**Pseudomonas aeruginosa DUF1993 domain-containing protein (PA14_00670)**

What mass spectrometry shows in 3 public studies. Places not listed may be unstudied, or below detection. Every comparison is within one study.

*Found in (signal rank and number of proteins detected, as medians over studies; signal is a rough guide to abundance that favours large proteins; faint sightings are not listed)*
- pellicle biofilm [rank 1000 of 1800 (1 study)]

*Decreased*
- nutrient-replete growth vs 48 h nitrogen starvation [Pseudomonas aeruginosa UCBPP-PA14 cells in MOPS minimal medium]: 1.8x (n=4)
- 3 h vs 1 h of growth [Pseudomonas aeruginosa PA14 liquid cultures]: 1.9x (n=4)